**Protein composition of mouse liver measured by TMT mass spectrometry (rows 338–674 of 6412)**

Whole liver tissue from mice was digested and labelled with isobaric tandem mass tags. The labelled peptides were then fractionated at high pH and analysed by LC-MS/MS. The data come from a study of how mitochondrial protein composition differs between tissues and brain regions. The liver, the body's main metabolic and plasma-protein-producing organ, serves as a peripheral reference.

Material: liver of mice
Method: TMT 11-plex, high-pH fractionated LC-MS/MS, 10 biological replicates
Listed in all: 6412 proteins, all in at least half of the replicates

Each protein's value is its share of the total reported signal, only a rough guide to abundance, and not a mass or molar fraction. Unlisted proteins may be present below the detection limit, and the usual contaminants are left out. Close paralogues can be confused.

| rank | gene name | protein id | share (%) |
| --- | --- | --- | --- |
| 338 | Ctnna1 | Q545R0 | 0.058 |
| 339 | Maob | Q8BW75 | 0.058 |
| 340 | Copb1 | Q9JIF7 | 0.058 |
| 341 | Rplp0 | Q5M8R8 | 0.058 |
| 342 | Snrnp200 | Q6P4T2 | 0.058 |
| 343 | Ces2a | Q8QZR3 | 0.058 |
| 344 | Rpl3 | P27659 | 0.058 |
| 345 | Cct3 | Q3U4U6 | 0.057 |
| 346 | Kyat3 | Q71RI9 | 0.057 |
| 347 | Egfr | Q01279 | 0.057 |
| 348 | Cct4 | P80315 | 0.057 |
| 349 | Chdh | Q8BJ64 | 0.057 |
| 350 | Pls3 | Q3UJG9 | 0.057 |
| 351 | Selenbp1 | P17563 | 0.057 |
| 352 | Ap1b1 | O35643 | 0.057 |
| 353 | Sec14l4 | Q8R0F9 | 0.057 |
| 354 | Ddx3x | Q3TQX5 | 0.057 |
| 355 | Nipsnap1 | O55125 | 0.057 |
| 356 | Hspe1 | Q4KL76 | 0.057 |
| 357 | H2ax | P27661 | 0.057 |
| 358 | Rars1 | Q9D0I9 | 0.056 |
| 359 | Lcp1 | Q61233 | 0.056 |
| 360 | Stard10 | Q66JR2 | 0.056 |
| 361 | Hnrnpa3 | Q5FB19 | 0.056 |
| 362 | Cyp2a5 | Q91X75 | 0.056 |
| 363 | Dlst | Q9D2G2 | 0.056 |
| 364 | Pbld2 | Q9CXN7 | 0.056 |
| 365 | Rpl5 | Q58EU6 | 0.056 |
| 366 | Myo18a | Q9JMH9 | 0.056 |
| 367 | Myo1b | Q7TQD7 | 0.056 |
| 368 | Utrn | E9Q6R7 | 0.055 |
| 369 | Rps4x | P62702 | 0.055 |
| 370 | Suclg1 | Q9WUM5 | 0.055 |
| 371 | Tomm70a | Q80TT4 | 0.055 |
| 372 | Sult1a1 | E9QNL5 | 0.055 |
| 373 | Grhpr | Q91Z53 | 0.055 |
| 374 | Eef1g | Q9D8N0 | 0.055 |
| 375 | Anxa5 | P48036 | 0.054 |
| 376 | Taldo1 | A0A1B0GR11 | 0.054 |
| 377 | Khk | A0A0J9YU79 | 0.054 |
| 378 | Ugt2b36 | Q3UEP4 | 0.054 |
| 379 | Eci1 | P42125 | 0.054 |
| 380 | Prodh | Q9WU79 | 0.054 |
| 381 | Fgb | Q3TGR2 | 0.054 |
| 382 | Cyp2d10 | P24456 | 0.054 |
| 383 | Atp5po | Q9DB20 | 0.053 |
| 384 | Tpm3 | Q58E70 | 0.053 |
| 385 | Apoe | P08226 | 0.053 |
| 386 | Letm1 | Q9Z2I0 | 0.053 |
| 387 | Numa1 | E9Q7G0 | 0.053 |
| 388 | Syncrip | Q7TMK9 | 0.053 |
| 389 | Rpl7 | P14148 | 0.052 |
| 390 | Sptb | Q3UGX2 | 0.052 |
| 391 | Acat3 | Q80X81 | 0.052 |
| 392 | Rab1a | Q5SW88 | 0.052 |
| 393 | Atad3a | Q925I1 | 0.052 |
| 394 | Cyb5r3 | Q9DCN2 | 0.052 |
| 395 | Slc25a3 | Q3THU8 | 0.052 |
| 396 | Mmut | P16332 | 0.051 |
| 397 | Mtarc2 | Q922Q1 | 0.051 |
| 398 | Tst | P52196 | 0.051 |
| 399 | Cbs | Q91WT9 | 0.051 |
| 400 | Dhx9 | E9QNN1 | 0.051 |
| 401 | Fmo1 | P50285 | 0.051 |
| 402 | Cct7 | Q3TIJ7 | 0.051 |
| 403 | Pdha1 | Q3UFJ3 | 0.051 |
| 404 | Nherf1 | P70441 | 0.051 |
| 405 | Lars1 | Q8BMJ2 | 0.051 |
| 406 | Cyp2d26 | A0A0R4IZY2 | 0.051 |
| 407 | Rnf213 | E9Q555 | 0.05 |
| 408 | Gls2 | Q571F8 | 0.05 |
| 409 | Cgn | D3YUW7 | 0.05 |
| 410 | Acad10 | Q8K370 | 0.05 |
| 411 | Dlat | Q8BMF4 | 0.05 |
| 412 | Glo1 | A5GZX3 | 0.05 |
| 413 | Abca6 | Q8K441 | 0.05 |
| 414 | Coq8a | Q60936 | 0.05 |
| 415 | Ugt1a6b | K9J7B2 | 0.05 |
| 416 | Vps13c | Q8BX70 | 0.05 |
| 417 | Acadl | A0A0R4J083 | 0.05 |
| 418 | Apoa1 | Q00623 | 0.05 |
| 419 | Cyp3a13 | Q64464 | 0.05 |
| 420 | Ndufs2 | Q91WD5 | 0.05 |
| 421 | Ap2a2 | Q69ZW4 | 0.049 |
| 422 | Slc25a15 | Q543E2 | 0.049 |
| 423 | Prdx5 | P99029 | 0.049 |
| 424 | Lmnb1 | P14733 | 0.049 |
| 425 | Mrc1 | Q2HZ94 | 0.049 |
| 426 | Gclc | P97494 | 0.049 |
| 427 | Pgrmc1 | O55022 | 0.049 |
| 428 | Cmbl | Q8R1G2 | 0.049 |
| 429 | Cycs | P62897 | 0.049 |
| 430 | Park7 | Q99LX0 | 0.049 |
| 431 | Cp | G3X8Q5 | 0.048 |
| 432 | Phb1 | P67778 | 0.048 |
| 433 | Abcb4 | P21440 | 0.048 |
| 434 | Comt | O88587 | 0.048 |
| 435 | Gc | P21614 | 0.048 |
| 436 | Cct6a | Q3TIX8 | 0.048 |
| 437 | Gk | Q64516 | 0.048 |
| 438 | Phyh | Q3TGP3 | 0.048 |
| 439 | Psmd3 | P14685 | 0.048 |
| 440 | Psmc1 | P62192 | 0.047 |
| 441 | Sod2 | P09671 | 0.047 |
| 442 | Gbe1 | Q9D6Y9 | 0.047 |
| 443 | Mccc2 | Q3ULD5 | 0.047 |
| 444 | Rpl17 | Q505B1 | 0.047 |
| 445 | Lap3 | Q9CPY7 | 0.047 |
| 446 | Acad8 | A0A0R4J0P1 | 0.047 |
| 447 | Dhdh | Q8K0E9 | 0.047 |
| 448 | Prep | Q3TCS0 | 0.047 |
| 449 | Psmc3 | Q3TKG4 | 0.047 |
| 450 | Pccb | Q99MN9 | 0.047 |
| 451 | Cyp2c68 | K7N6C2 | 0.047 |
| 452 | Cyp2c70 | Q91W64 | 0.047 |
| 453 | Fga | E9PV24 | 0.047 |
| 454 | Hnrnpk | B2M1R6 | 0.046 |
| 455 | Acad9 | Q8JZN5 | 0.046 |
| 456 | Uso1 | Q9Z1Z0 | 0.046 |
| 457 | Aldh1a7 | O35945 | 0.046 |
| 458 | Bckdha | Q3U3J1 | 0.046 |
| 459 | Usp9x | P70398 | 0.046 |
| 460 | Upf1 | Q9EPU0 | 0.046 |
| 461 | Csde1 | Q80TP8 | 0.046 |
| 462 | Aldh3a2 | B1ATI0 | 0.046 |
| 463 | Ank1 | A0A0R4J1N7 | 0.046 |
| 464 | Ak3 | Q9WTP7 | 0.046 |
| 465 | Arcn1 | Q5XJY5 | 0.046 |
| 466 | Hmgb1 | Q497Z6 | 0.046 |
| 467 | Cpt1a | Q3UGT1 | 0.045 |
| 468 | Apeh | Q8R146 | 0.045 |
| 469 | Ugt1a1 | Q63886 | 0.045 |
| 470 | Cox5a | P12787 | 0.045 |
| 471 | Gspt1 | Q8R050 | 0.045 |
| 472 | Prdx3 | P20108 | 0.045 |
| 473 | Dhrs1 | Q99L04 | 0.045 |
| 474 | Rpl23 | P62830 | 0.045 |
| 475 | Gphn | A0JNY3 | 0.045 |
| 476 | Hmgcs1 | Q3UWQ9 | 0.045 |
| 477 | Atic | Q9CWJ9 | 0.044 |
| 478 | Dnajc3 | Q91YW3 | 0.044 |
| 479 | Lta4h | P24527 | 0.044 |
| 480 | Macroh2a1 | Q9QZQ8 | 0.044 |
| 481 | Cul1 | Q9WTX6 | 0.044 |
| 482 | Gfm1 | Q8K0D5 | 0.044 |
| 483 | Ndrg2 | Q9QYG0 | 0.044 |
| 484 | Dstn | Q4FK36 | 0.044 |
| 485 | Pcbp1 | P60335 | 0.044 |
| 486 | Yars | A2A7S7 | 0.044 |
| 487 | Inmt | P40936 | 0.044 |
| 488 | Rpl7a | Q80UT7 | 0.044 |
| 489 | Tln2 | A0A1L1SQ51 | 0.044 |
| 490 | Acss2 | A2AQN4 | 0.044 |
| 491 | Gys2 | Q8VCB3 | 0.044 |
| 492 | Fggy | A2AJL3 | 0.043 |
| 493 | Cfh | E9Q8I0 | 0.043 |
| 494 | Top2b | Q64511 | 0.043 |
| 495 | Slc25a20 | Q9Z2Z6 | 0.043 |
| 496 | Myo6 | V9GX76 | 0.043 |
| 497 | Agxt | O35423 | 0.043 |
| 498 | Srpra | Q9DBG7 | 0.043 |
| 499 | Abcc2 | Q8VI47 | 0.043 |
| 500 | Ugt2a3 | Q8BWQ1 | 0.043 |
| 501 | Hsd17b13 | Q8VCR2 | 0.043 |
| 502 | Q91V76 | Q91V76 | 0.043 |
| 503 | Eef1d | A0A0R4J1E2 | 0.043 |
| 504 | Sult1d1 | Q3UZZ6 | 0.043 |
| 505 | H4c1 | P62806 | 0.043 |
| 506 | Ugt2b34 | Q8K154 | 0.043 |
| 507 | Abce1 | P61222 | 0.043 |
| 508 | Hibadh | Q99L13 | 0.043 |
| 509 | Irga6 | U5NG72 | 0.043 |
| 510 | Nomo1 | Q6GQT9 | 0.042 |
| 511 | Rps8 | P62242 | 0.042 |
| 512 | Aldh5a1 | Q8BWF0 | 0.042 |
| 513 | Psmd11 | Q5BKQ9 | 0.042 |
| 514 | Copg1 | Q9QZE5 | 0.042 |
| 515 | Baat | Q91X34 | 0.042 |
| 516 | Bcap31 | Q3U9U5 | 0.042 |
| 517 | Blvrb | Q923D2 | 0.042 |
| 518 | Ywhaz | P63101 | 0.042 |
| 519 | Lman1 | Q3U944 | 0.042 |
| 520 | Qars1 | Q8BML9 | 0.042 |
| 521 | Tjp1 | P39447 | 0.042 |
| 522 | Eif3c | Q8R1B4 | 0.042 |
| 523 | Actr3 | Q3ULF7 | 0.042 |
| 524 | Decr2 | Q3TR93 | 0.042 |
| 525 | Akr1c19 | G3X9Y6 | 0.042 |
| 526 | Cdc42bpb | B2RQQ7 | 0.042 |
| 527 | Lactb2 | Q99KR3 | 0.041 |
| 528 | Pdia5 | Q921X9 | 0.041 |
| 529 | Ddx1 | Q91VR5 | 0.041 |
| 530 | Gart | Q64737 | 0.041 |
| 531 | Gstt1 | Q64471 | 0.041 |
| 532 | Gsto1 | O09131 | 0.041 |
| 533 | Pitrm1 | Q8K411 | 0.041 |
| 534 | Atp5pf | P97450 | 0.041 |
| 535 | Mia2 | A0A1W2P711 | 0.041 |
| 536 | Myo1c | Q9WTI7 | 0.041 |
| 537 | Iars2 | Q8BIJ6 | 0.041 |
| 538 | Nars1 | Q8BP47 | 0.041 |
| 539 | Huwe1 | A2AFQ0 | 0.041 |
| 540 | Bbox1 | Q924Y0 | 0.041 |
| 541 | Atp5d | Q4FK74 | 0.041 |
| 542 | Aadat | Q9WVM8 | 0.041 |
| 543 | Anpep | P97449 | 0.041 |
| 544 | Cs | Q9CZU6 | 0.041 |
| 545 | Aadac | Q99PG0 | 0.041 |
| 546 | Eif5b | Q05D44 | 0.041 |
| 547 | Smc3 | Q9CW03 | 0.041 |
| 548 | Kars | Q8R2P8 | 0.041 |
| 549 | Dnm2 | G3X9G4 | 0.04 |
| 550 | Srp54 | P14576 | 0.04 |
| 551 | Psmd12 | Q9D8W5 | 0.04 |
| 552 | Eif3b | Q8CIJ3 | 0.04 |
| 553 | Afg3l2 | Q8JZQ2 | 0.04 |
| 554 | Sds | Q8VBT2 | 0.04 |
| 555 | Fermt2 | Q3TLE2 | 0.04 |
| 556 | Srp72 | F8VQC1 | 0.04 |
| 557 | Cyp2j5 | O54749 | 0.04 |
| 558 | Slc25a22 | Q9D6M3 | 0.04 |
| 559 | Afdn | E9Q852 | 0.04 |
| 560 | Mup3 | Q3KQQ2 | 0.04 |
| 561 | Eif4g2 | A0JNY7 | 0.04 |
| 562 | Glod4 | Q9CPV4 | 0.04 |
| 563 | Rnh1 | A0A1B0GSG5 | 0.039 |
| 564 | Wdr1 | Q80ZI9 | 0.039 |
| 565 | Pdia6 | Q3TJL8 | 0.039 |
| 566 | Ech1 | O35459 | 0.039 |
| 567 | Pcyt2 | Q3USD5 | 0.039 |
| 568 | Eci2 | Q9WUR2 | 0.039 |
| 569 | Rps11 | Q9DB79 | 0.039 |
| 570 | Cryz | P47199 | 0.039 |
| 571 | RP23-436K3.4-001 | A2AM97 | 0.039 |
| 572 | Pnp | P23492 | 0.039 |
| 573 | Fgg | Q3UER8 | 0.039 |
| 574 | Kynu | A2ARD6 | 0.039 |
| 575 | Prdx2 | Q61171 | 0.039 |
| 576 | Cox6b1 | P56391 | 0.039 |
| 577 | Ptbp1 | Q5RJV5 | 0.039 |
| 578 | Rpl8 | P62918 | 0.039 |
| 579 | Bzw1 | A0A087WQS2 | 0.039 |
| 580 | Kpnb1 | P70168 | 0.039 |
| 581 | Nit2 | Q9JHW2 | 0.039 |
| 582 | Hnrnpl | G5E924 | 0.039 |
| 583 | Ces1 | Q8VCC2 | 0.039 |
| 584 | Akr7a2 | Q8CG76 | 0.039 |
| 585 | Fkbp4 | P30416 | 0.039 |
| 586 | Sfpq | Q8VIJ6 | 0.039 |
| 587 | Ufl1 | Q8CCJ3 | 0.039 |
| 588 | Ugt3a2 | Q8JZZ0 | 0.039 |
| 589 | Nqo2 | Q9CVF5 | 0.039 |
| 590 | Blmh | Q8R016 | 0.039 |
| 591 | Anp32a | O35381 | 0.039 |
| 592 | Pkm | P52480 | 0.039 |
| 593 | Ppid | Q9CR16 | 0.038 |
| 594 | Naa15 | G3X8Y3 | 0.038 |
| 595 | Psmd13 | Q9WVJ2 | 0.038 |
| 596 | Hsph1 | Q61699 | 0.038 |
| 597 | Lgals9 | G3X9T7 | 0.038 |
| 598 | Serbp1 | Q9CY58 | 0.038 |
| 599 | Plg | P20918 | 0.038 |
| 600 | Cpox | P36552 | 0.038 |
| 601 | Keg1 | Q9DCY0 | 0.038 |
| 602 | Rpl35a | O55142 | 0.038 |
| 603 | Ap3b1 | Q9Z1T1 | 0.038 |
| 604 | A1cf | Q5YD48 | 0.038 |
| 605 | Cobll1 | Q3UMF0 | 0.038 |
| 606 | Fdps | Q4FJN9 | 0.038 |
| 607 | Psmc5 | A0A1S6GWH1 | 0.038 |
| 608 | Rpn2 | Q3U505 | 0.038 |
| 609 | Eif5a | P63242 | 0.038 |
| 610 | Hsdl2 | Q2TPA8 | 0.038 |
| 611 | Trim28 | Q5EBP9 | 0.038 |
| 612 | Hsd3b5 | Q61694 | 0.038 |
| 613 | Sec23a | Q01405 | 0.038 |
| 614 | Psmc6 | P62334 | 0.037 |
| 615 | Ctnnd1 | P30999 | 0.037 |
| 616 | Col14a1 | B7ZNH7 | 0.037 |
| 617 | Rpl6 | P47911 | 0.037 |
| 618 | Eif3l | Q8QZY1 | 0.037 |
| 619 | Cap1 | P40124 | 0.037 |
| 620 | Eef1b | O70251 | 0.037 |
| 621 | Clybl | Q8R4N0 | 0.037 |
| 622 | Ndufa9 | Q9DC69 | 0.037 |
| 623 | Ca2 | P00920 | 0.037 |
| 624 | Aox1 | G3X8P9 | 0.037 |
| 625 | Dnm1l | Q8K1M6 | 0.037 |
| 626 | Serpinc1 | Q543J5 | 0.037 |
| 627 | Actn1 | Q7TPR4 | 0.037 |
| 628 | Psmc2 | Q8BVQ9 | 0.037 |
| 629 | Myh10 | Q3UH59 | 0.037 |
| 630 | Nucb1 | Q02819 | 0.037 |
| 631 | Spr | Q91XH5 | 0.037 |
| 632 | Diaph1 | Q5DTQ4 | 0.037 |
| 633 | Rpsa | P14206 | 0.037 |
| 634 | Rpl10a | P53026 | 0.037 |
| 635 | Ldhd | Q7TNG8 | 0.037 |
| 636 | Calm1 | Q3UKW2 | 0.037 |
| 637 | Gne | Q3UW64 | 0.037 |
| 638 | Mars | E9QB02 | 0.037 |
| 639 | Tgm2 | P21981 | 0.037 |
| 640 | Hnrnpd | Q60668 | 0.037 |
| 641 | Hpx | Q91X72 | 0.036 |
| 642 | Sar1b | Q9CQC9 | 0.036 |
| 643 | Clpx | Q9JHS4 | 0.036 |
| 644 | Smc1a | Q9CU62 | 0.036 |
| 645 | Fmo3 | P97501 | 0.036 |
| 646 | Lima1 | Q8C7S2 | 0.036 |
| 647 | Naprt | Q8CC86 | 0.036 |
| 648 | Cyc1 | Q9D0M3 | 0.036 |
| 649 | Rps13 | Q5BLJ7 | 0.036 |
| 650 | Rtcb | Q99LF4 | 0.036 |
| 651 | Arpc2 | Q9CVB6 | 0.036 |
| 652 | Ecpas | Q6PDI5 | 0.036 |
| 653 | Hao1 | Q9WU19 | 0.036 |
| 654 | Ddah1 | Q9CWS0 | 0.036 |
| 655 | Tagln2 | Q9WVA4 | 0.036 |
| 656 | Sacm1l | Q9EP69 | 0.036 |
| 657 | Suox | Q8R086 | 0.036 |
| 658 | Sf3b3 | B2RSV4 | 0.036 |
| 659 | Grpel1 | Q3UTB8 | 0.036 |
| 660 | Rps19 | Q5M9P3 | 0.036 |
| 661 | Srp68 | Q8BMA6 | 0.036 |
| 662 | Sec24d | Q6NXL1 | 0.036 |
| 663 | Amacr | O09174 | 0.036 |
| 664 | Gss | P51855 | 0.036 |
| 665 | Dpp3 | Q3UDD5 | 0.036 |
| 666 | Septin9 | Q80UG5 | 0.036 |
| 667 | Dbi | Q4VWZ5 | 0.035 |
| 668 | Cald1 | E9QA15 | 0.035 |
| 669 | Gatd3 | Q9D172 | 0.035 |
| 670 | Cndp2 | Q9D1A2 | 0.035 |
| 671 | Usp5 | Q3U4W8 | 0.035 |
| 672 | Mybbp1a | Q7TPV4 | 0.035 |
| 673 | Retsat | Q64FW2 | 0.035 |
| 674 | Rpl23a | P62751 | 0.035 |